Bos taurus ACAD10 Uncharacterized protein [E1BGS2]

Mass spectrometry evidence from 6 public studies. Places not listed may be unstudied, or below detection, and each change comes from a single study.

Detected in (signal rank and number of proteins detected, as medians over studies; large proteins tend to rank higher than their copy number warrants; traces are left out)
* submandibular gland — rank 1300 of 3100 (1 study)
* sperm — rank 1500 of 2500 (1 study)
* testis — rank 2200 of 4400 (1 study)
* anterior pituitary — rank 2100 of 3800 (1 study)

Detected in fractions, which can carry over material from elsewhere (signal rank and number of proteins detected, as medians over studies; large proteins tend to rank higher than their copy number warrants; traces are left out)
* heart, mitochondria — rank 750 of 3500 (1 study)

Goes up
* corpus luteum of German Fleckvieh dairy cows | pregnancy month >7 vs month 1-2 | 2.9-fold (n=8)